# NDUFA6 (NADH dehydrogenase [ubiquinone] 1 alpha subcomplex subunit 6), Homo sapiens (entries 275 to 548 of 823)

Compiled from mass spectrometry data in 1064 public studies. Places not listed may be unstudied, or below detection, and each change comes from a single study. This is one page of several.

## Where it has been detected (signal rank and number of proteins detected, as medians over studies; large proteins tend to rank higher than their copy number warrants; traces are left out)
  thoracic aorta — no. 2200 of 6800 (1 study)
  luminal progenitor cells — no. 2100 of 5800 (1 study)
  pheochromocytoma cells — no. 1600 of 3600 (1 study)
  blood outgrowth endothelial cells — no. 2500 of 8300 (1 study)
  HL-60 cells — no. 2000 of 5400 (3 studies, 790 to 2400)
  HSMM-C3 cells — no. 1800 of 4100 (1 study)
  iPSC-derived macrophages — no. 2000 of 5300 (3 studies, 1600 to 2100)
  451Lu cells — no. 1700 of 4000 (1 study)
  keratinocytes — no. 1700 of 4100 (6 studies, 1500 to 2900)
  HFF-1 cells — no. 1900 of 4700 (4 studies, 1200 to 3400)
  HMEC-1 cells — no. 1600 of 3300 (1 study)
  ReN-derived astrocytes — no. 1300 of 2300 (1 study)
  air-liquid interface bronchial epithelial cultures (Homo sapiens with Rhinovirus C) — no. 1200 of 1900 (1 study)
  high-grade glioma — no. 1600 of 3500 (2 studies, 1400 to 1800)
  pancreatic tumor — no. 2500 of 8200 (2 studies, 2200 to 2800)
  NCI-H2030 cells — no. 2100 of 5600 (2 studies)
  acute myeloid leukemia cells — no. 1800 of 4300 (1 study)
  ERα-CALUX cells — no. 1900 of 4700 (1 study)
  A375R cells — no. 2100 of 5600 (1 study)
  peripheral blood leukemia cells — no. 2100 of 5600 (3 studies, 2000 to 2400)
  distal colon — no. 1100 of 1600 (1 study)
  CHLA-266 cells — no. 1500 of 2700 (1 study)
  U-87 MG cells — no. 2500 of 7900 (2 studies, 2300 to 2700)
  HK-2 cells — no. 1900 of 4600 (2 studies, 1500 to 2200)
  SK-MEL-2 cells — no. 2300 of 6600 (1 study)
  AML cells — no. 2100 of 5800 (4 studies, 1700 to 2400)
  TIG-3 cells — no. 2300 of 6700 (1 study)
  Ishikawa cells — no. 2000 of 5400 (2 studies, 2000 to 2100)
  pericytes — no. 2300 of 6500 (1 study)
  HSC-6 cells — no. 1600 of 3200 (1 study)
  myospheres — no. 1400 of 2500 (1 study)
  Expi293F cells — no. 1600 of 3400 (1 study)
  bronchial epithelial cells — no. 2100 of 5500 (1 study)
  oral squamous cell carcinoma — no. 1900 of 4600 (1 study)
  HCC1937 cells — no. 1800 of 4100 (1 study)
  Caco-2 cells (Homo sapiens with Severe acute respiratory syndrome coronavirus 2) — no. 2000 of 5200 (3 studies, 1600 to 3100)
  Flp-In 293 cells — no. 2500 of 7700 (1 study)
  ileum — no. 1700 of 3500 (1 study)
  HFF-1 cells (Homo sapiens with Monkeypox virus) — no. 1500 of 3000 (1 study)
  A549 cells — no. 2300 of 6500 (23 studies, middle half 1900 to 2900)
  cervical squamous cell carcinoma cells — no. 2200 of 6300 (1 study)
  cardiac endothelial cells — no. 2600 of 8400 (1 study)
  glioma stem cells — no. 2400 of 7000 (3 studies, 2200 to 3000)
  SK-BR-3 cells — no. 1900 of 4400 (2 studies, 1700 to 2100)
  ascending colon — no. 1300 of 2300 (1 study)
  osteosarcoma cells — no. 2400 of 7100 (1 study)
  meningioma — no. 1300 of 2100 (1 study)
  iPSC-derived cardioids — no. 1900 of 4600 (1 study)
  Caco-2 cells — no. 2200 of 6000 (4 studies, 1600 to 2800)
  bronchial epithelial cells (Homo sapiens with Severe acute respiratory syndrome-related coronavirus) — no. 2100 of 5400 (1 study)
  cortical plate — no. 1400 of 2600 (1 study)
  HEK293 Flp-In cells — no. 2600 of 8400 (1 study)
  HAP1 cells — no. 2400 of 7100 (10 studies, middle half 1700 to 2800)
  monocyte-derived macrophages — no. 1900 of 4300 (7 studies, 880 to 2300)
  HUVEC — no. 2300 of 6500 (5 studies, 1800 to 3300)
  SNU-387 cells — no. 2300 of 6300 (2 studies, 1400 to 3200)
  THP-1 macrophages — no. 2100 of 5500 (7 studies, 1100 to 4100)
  A549-ACE2 cells — no. 2200 of 5700 (3 studies, 1800 to 3000)
  pancreatic tumor epithelium — no. 1600 of 3200 (1 study)
  bone marrow mesenchymal stem cells — no. 2200 of 5500 (2 studies, 2100 to 2300)
  Hs 766T cells — no. 1500 of 2700 (1 study)
  medulloblastoma — no. 2500 of 7700 (2 studies, 1700 to 3400)
  OVCAR-8 cells — no. 2300 of 6000 (1 study)
  cancer-associated fibroblasts — no. 2400 of 6700 (2 studies, 2200 to 2500)
  aortic smooth muscle cells — no. 2100 of 5300 (1 study)
  MOLT-16 cells — no. 1700 of 3400 (1 study)
  VCaP cells — no. 2300 of 6300 (2 studies, 2100 to 2500)
  adipocytes — no. 1800 of 3700 (2 studies, 1500 to 2100)
  VM-Cub-1 cells — no. 1400 of 2400 (1 study)
  skin-derived mast cells — no. 1900 of 4100 (1 study)
  brain microvascular endothelial cells — no. 2200 of 5300 (3 studies, 2200 to 4000)
  MCF-7 cells — no. 2300 of 6100 (22 studies, middle half 1800 to 2800)
  platelets — no. 1800 of 3500 (3 studies, 1500 to 1800)
  nasal epithelium ALI culture — no. 1900 of 4300 (1 study)
  nasal epithelium ALI culture (Homo sapiens with Severe acute respiratory syndrome coronavirus 2) — no. 2000 of 4300 (1 study)
  CD4+ T cells — no. 2600 of 7700 (2 studies, 1200 to 4000)
  cortical organoids — no. 2100 of 4900 (4 studies, 1700 to 2300)
  hematopoietic stem cells — no. 1800 of 3500 (1 study)
  cardiac microtissue — no. 1700 of 3300 (1 study)
  MD55A3 cells — no. 2600 of 7700 (1 study)
  pericytes (Homo sapiens with Severe acute respiratory syndrome coronavirus 2) — no. 2400 of 6500 (1 study)
  giant cell tumor of bone cells — no. 2500 of 7000 (1 study)
  MDA-MB-415 cells — no. 1900 of 4000 (1 study)
  dermal microvascular endothelial cells — no. 2400 of 6500 (1 study)
  HEK293T cells (Homo sapiens with Severe acute respiratory syndrome coronavirus 2) — no. 2200 of 5200 (1 study)
  T-REx-293 cells — no. 2500 of 7100 (2 studies, 1800 to 3200)
  bone marrow — no. 1900 of 3800 (2 studies, 1200 to 2600)
  iPSC-derived endothelial cells — no. 2500 of 6700 (1 study)
  cultured adipocytes — no. 2300 of 6000 (1 study)
  RD cells — no. 2700 of 7700 (2 studies, 2400 to 3000)
  UM-UC-3 cells — no. 2200 of 5200 (1 study)
  visceral adipose tissue — no. 1500 of 2400 (2 studies, 1300 to 1700)
  skin fibroblasts — no. 2000 of 4400 (5 studies, 1700 to 2200)
  subcutaneous adipose tissue — no. 2100 of 4800 (2 studies, 1800 to 2500)
  CD8+ CAR-T cells — no. 2500 of 6400 (1 study)
  T cells — no. 1800 of 3500 (4 studies, 780 to 2000)
  embryonic stem cells — no. 2600 of 7100 (6 studies, 1200 to 4900)
  lung — no. 2300 of 5800 (5 studies, 1500 to 2800)
  U2OS cells — no. 2400 of 5900 (16 studies, middle half 1700 to 3100)
  BT-20 cells — no. 2400 of 6000 (2 studies, 1300 to 3500)
  BT-549 cells — no. 2400 of 5900 (4 studies, 1900 to 4100)
  H9 embryonic stem cells — no. 2100 of 4600 (1 study)
  H1792 cells — no. 1700 of 2900 (1 study)
  K562 cells — no. 2400 of 6100 (17 studies, middle half 1700 to 3200)
  medulla oblongata — no. 1700 of 2900 (1 study)
  NBL-S cells — no. 1900 of 3900 (1 study)
  sonicate fluid — no. 1600 of 2700 (1 study)
  MM.1S cells — no. 2300 of 5600 (8 studies, middle half 1700 to 2600)
  vertebra — no. 2400 of 5700 (1 study)
  myotubes — no. 1900 of 3700 (2 studies, 1600 to 2200)
  OCI-AML2 cells — no. 2300 of 5200 (2 studies, 2200 to 2400)
  skin — no. 2300 of 5200 (3 studies, 1100 to 2700)
  intestinal epithelial cell monolayers — no. 2300 of 5500 (1 study)
  SKOV3-IP1 cells — no. 2500 of 6300 (1 study)
  DLD-1 cells — no. 2600 of 6600 (5 studies, 1400 to 3400)
  IMR-90 cells — no. 2700 of 7500 (1 study)
  umbilical vein endothelial cells — no. 2400 of 5900 (3 studies, 1700 to 3000)
  pancreatic stroma — no. 2300 of 5300 (1 study)
  peripheral blood AML blasts — no. 2300 of 5500 (1 study)
  bone marrow mesenchymal stromal cells — no. 2200 of 4800 (2 studies, 1500 to 2900)
  fibroblasts — no. 2400 of 5700 (4 studies, 2100 to 2900)
  bladder cancer cell lines — no. 2200 of 4900 (1 study)
  HEL92.1.7 cells — no. 2400 of 5800 (1 study)
  SKM-1 cells — no. 2400 of 6000 (1 study)
  colon mucosa — no. 2100 of 4200 (3 studies, 1600 to 2100)
  cerebral organoids — no. 2600 of 6800 (5 studies, 1300 to 3300)
  pancreatic islets — no. 2200 of 4700 (3 studies, 1400 to 2200)
  HT-1080 cells — no. 2600 of 6600 (4 studies, 1600 to 3200)
  NCI-H660 cells — no. 3100 of 9500 (1 study)
  RKO cells — no. 2600 of 6600 (4 studies, 1700 to 3600)
  peripheral blood mononuclear cells — no. 2500 of 6300 (3 studies, 1900 to 3400)
  HCT116 cells — no. 2400 of 5700 (29 studies, middle half 1900 to 2700)
  neutrophils — no. 1700 of 2900 (3 studies, 1000 to 2700)
  DKFZ-BT40 cells — no. 2400 of 5600 (1 study)
  GAMG cells — no. 2700 of 7000 (2 studies, 2400 to 3000)
  QBI-293 cells — no. 2700 of 7000 (1 study)
  pericytes (Homo sapiens with Human immunodeficiency virus 1 with Severe acute respiratory syndrome coronavirus 2) — no. 2600 of 6500 (1 study)
  naive pluripotent stem cells — no. 2100 of 4300 (1 study)
  bone marrow leukemic blasts — no. 1500 of 2200 (1 study)
  colorectal adenoma — no. 2300 of 5200 (2 studies, 2100 to 2500)
  ARPE-19 cells — no. 2600 of 6600 (2 studies, 1900 to 3300)
  induced regulatory T cells — no. 1900 of 3500 (1 study)
  SUIT-2 cells — no. 1600 of 2500 (1 study)
  Kasumi-1 cells — no. 2500 of 5900 (1 study)
  HaCaT cells — no. 2300 of 4900 (6 studies, 310 to 3600)
  A375 cells — no. 2500 of 6000 (11 studies, middle half 2000 to 3300)
  amniotic fluid cells — no. 1700 of 2700 (1 study)
  OCI-AML3 cells — no. 2200 of 4300 (3 studies, 2200 to 2800)
  SH-SY5Y cells — no. 2900 of 8000 (10 studies, middle half 2300 to 3900)
  P12-ICHIKAWA cells — no. 1900 of 3300 (1 study)
  A549-ACE2 cells (Homo sapiens with Severe acute respiratory syndrome coronavirus 2) — no. 2500 of 5700 (3 studies, 1900 to 3300)
  SW620 cells — no. 2700 of 6800 (3 studies, 1500 to 2700)
  KG-1 cells — no. 2600 of 6000 (1 study)
  HEK293T cells — no. 2500 of 5600 (32 studies, middle half 1700 to 3400)
  epidermal keratinocytes — no. 1900 of 3400 (2 studies, 1400 to 2500)
  CCRF-CEM cells — no. 2000 of 3600 (1 study)
  H1944 cells — no. 1700 of 2700 (1 study)
  CD3+ T cells — no. 1900 of 3100 (1 study)
  HFE145 cells — no. 1600 of 2400 (1 study)
  patient-derived tumoroids — no. 2700 of 6600 (1 study)
  MIA PaCa-2 cells — no. 2800 of 6800 (5 studies, 1800 to 4600)
  kidney tubulointerstitium — no. 2800 of 6800 (1 study)
  SW1710 cells — no. 1700 of 2500 (1 study)
  NB1 cells — no. 3100 of 8300 (2 studies, 2200 to 3900)
  LS180 cells — no. 3500 of 11000 (1 study)
  peripheral blood leukocytes — no. 2100 of 4100 (1 study)
  MDA-MB-231 cells — no. 2500 of 5700 (23 studies, middle half 2200 to 3100)
  urinary bladder — no. 2300 of 4600 (1 study)
  SK-HEP-1 cells — no. 2000 of 3600 (1 study)
  melanoma tumor — no. 1800 of 2700 (1 study)
  iPS cells — no. 2800 of 6700 (2 studies, 2200 to 3300)
  EOL-1 cells — no. 2600 of 5900 (1 study)
  TEX cells — no. 2800 of 6800 (1 study)
  A549 cells (Homo sapiens with Influenza A virus) — no. 2900 of 7100 (4 studies, 1400 to 3000)
  colon submucosa/wall — no. 1900 of 3000 (1 study)
  KARPAS-45 cells — no. 2000 of 3400 (1 study)
  SK-MEL-239 cells — no. 2400 of 4700 (1 study)
  brain organoids (Homo sapiens with Oropouche virus) — no. 2500 of 5200 (1 study)
  HepAD38 cells — no. 2300 of 4400 (1 study)
  KG-1a cells — no. 2700 of 6000 (1 study)
  MO3.13 cells — no. 2000 of 3200 (1 study)
  activated CD4+ T cells — no. 2000 of 3400 (1 study)
  chronic lymphocytic leukemia cells — no. 2100 of 3800 (3 studies, 1500 to 2700)
  HMy2.C1R cells — no. 3100 of 7700 (1 study)
  dermal lymphatic endothelial cells — no. 2400 of 4600 (1 study)
  tonsil — no. 2500 of 5000 (1 study)
  pancreatic neuroendocrine neoplasm — no. 2900 of 7000 (1 study)
  RC-K8 cells — no. 3100 of 7800 (1 study)
  H4 neuroglioma cells — no. 2100 of 3500 (1 study)
  SGBS preadipocytes — no. 1800 of 2600 (1 study)
  iPSC-derived neural cells — no. 3200 of 8300 (1 study)
  tumor pericytes — no. 2600 of 5600 (1 study)
  SNU-C5 cells (Homo sapiens with Escherichia coli) — no. 3400 of 9100 (1 study)
  diffuse intrinsic pontine glioma cells — no. 1800 of 2600 (1 study)
  lung microvascular endothelial cells — no. 2400 of 4600 (1 study)
  SK-MEL-28 cells — no. 2900 of 7000 (2 studies, 1600 to 4300)
  jejunal enteroids — no. 2900 of 6700 (1 study)
  SEM cells — no. 3200 of 8100 (1 study)
  kidney tubular epithelial cells — no. 3400 of 9200 (1 study)
  HMC3 cells — no. 3200 of 8100 (2 studies)
  NB4 cells — no. 2700 of 6000 (1 study)
  U1 cells (Homo sapiens with Human immunodeficiency virus 1) — no. 2900 of 6400 (1 study)
  Mono-Mac-6 cells — no. 2800 of 6000 (1 study)
  epidermis of skin equivalent — no. 2200 of 3700 (1 study)
  internal thoracic artery endothelial cells — no. 2000 of 3000 (1 study)
  BT-474 cells — no. 2700 of 5800 (4 studies, 2300 to 3700)
  Capan-2 cells — no. 2500 of 4900 (1 study)
  fibroblastic foci — no. 1900 of 2700 (1 study)
  MM6 cells — no. 2800 of 5900 (1 study)
  AML blasts — no. 2600 of 5000 (1 study)
  KMS-34 cells — no. 2500 of 4700 (1 study)
  honeycomb cyst airway — no. 2100 of 3500 (1 study)
  WaGa cells (Homo sapiens with Merkel cell polyomavirus) — no. 2300 of 4200 (1 study)
  A549-hACE2 cells — no. 3000 of 6700 (1 study)
  T24 cells — no. 2800 of 5700 (3 studies, 1900 to 4000)
  breast — no. 3000 of 6600 (2 studies, 2800 to 3100)
  PL-21 cells — no. 2800 of 5700 (1 study)
  A-498 cells — no. 2700 of 5300 (2 studies, 1800 to 3500)
  PLB-985 cells — no. 2800 of 5900 (1 study)
  granulosa cells — no. 2100 of 3400 (3 studies, 1700 to 2800)
  PEER cells — no. 2100 of 3400 (1 study)
  macrophages — no. 2300 of 3900 (1 study)
  SET-2 cells — no. 2800 of 5900 (1 study)
  pluripotent stem cells — no. 2800 of 5600 (1 study)
  skeletal muscle myotubes — no. 2200 of 3600 (1 study)
  HFFF-TERT fibroblasts (Homo sapiens with human cytomegalovirus) — no. 2800 of 5800 (1 study)
  dorsolateral prefrontal cortex — no. 2000 of 2800 (1 study)
  LOUCY cells — no. 2200 of 3600 (1 study)
  A549-hACE2 cells (Homo sapiens with Severe acute respiratory syndrome coronavirus 2) — no. 3000 of 6700 (1 study)
  paraganglioma — no. 2200 of 3500 (1 study)
  foreskin fibroblasts — no. 2000 of 3000 (3 studies, 1800 to 5600)
  placenta barrier model — no. 3100 of 7000 (1 study)
  COR-L24 cells — no. 3400 of 8500 (1 study)
  OECM-1 cells — no. 3100 of 6700 (1 study)
  ALL-SIL cells — no. 2100 of 3300 (1 study)
  ME-1 cells — no. 2800 of 5800 (1 study)
  SNU-C5 cells — no. 3300 of 8000 (1 study)
  CD34+ bone marrow cells — no. 2400 of 4100 (1 study)
  LS1034 cells — no. 3300 of 7900 (1 study)
  KM12 cells — no. 3100 of 6700 (1 study)
  placental villi — no. 2200 of 3200 (1 study)
  MOLT-4 cells — no. 2800 of 5600 (2 studies, 2600 to 3100)
  KM12L4a cells — no. 2900 of 5600 (1 study)
  cultured breast cell line — no. 3200 of 6900 (1 study)
  AC16 cells (Homo sapiens with Severe acute respiratory syndrome coronavirus 2) — no. 2500 of 4400 (1 study)
  LS174T cells — no. 3000 of 6000 (1 study)
  ovarian carcinoma — no. 2500 of 4400 (1 study)
  WM239A cells — no. 3300 of 7200 (1 study)
  SUM159PT cells — no. 2900 of 5600 (4 studies, 940 to 3500)
  Caki-2 cells — no. 2200 of 3300 (1 study)
  H460 cells — no. 3200 of 6500 (1 study)
  ML-2 cells — no. 3000 of 5800 (1 study)
  carotid atherosclerotic plaque — no. 2600 of 4400 (1 study)
  pleura — no. 2900 of 5500 (1 study)
  colon cancer cells — no. 3100 of 6100 (1 study)
  SK-N-SH cells — no. 2300 of 3300 (1 study)
  HFFF-TERT fibroblasts (Homo sapiens with Human betaherpesvirus 5) — no. 3300 of 7000 (2 studies, 2500 to 4100)
  LM3 cells — no. 2900 of 5300 (1 study)
  SW480 and SW620 cells — no. 2400 of 3700 (1 study)
  monocyte-derived mature dendritic cells (Homo sapiens with Human alphaherpesvirus 1) — no. 2500 of 3900 (1 study)
  AC16 cells — no. 3200 of 6500 (2 studies, 3000 to 3400)
  intermediate monocytes — no. 2600 of 4100 (1 study)
  H4 cells — no. 2900 of 5100 (1 study)
  hTERT RPE-1 cells — no. 3500 of 7800 (2 studies, 2900 to 4200)
  ACHN cells — no. 2400 of 3400 (1 study)
  SiHa cells (Homo sapiens with Human papillomavirus type 16) — no. 2500 of 3900 (1 study)
  HGEK-16 gingival keratinocytes (Homo sapiens with Aggregatibacter actinomycetemcomitans) — no. 2300 of 3300 (1 study)
  bone marrow stromal stem cells — no. 2500 of 3700 (1 study)
  synovial fibroblasts — no. 3100 of 6000 (1 study)
  gastric cancer cell lines — no. 3500 of 7500 (1 study)
  pancreatic stellate cells — no. 2700 of 4200 (1 study)
  U937 cells — no. 3000 of 5400 (2 studies, 2900 to 3100)
  A549 cells (Homo sapiens with Severe acute respiratory syndrome coronavirus 2) — no. 2800 of 4500 (3 studies, 1700 to 4100)
  stem cell-derived islets — no. 2800 of 4700 (1 study)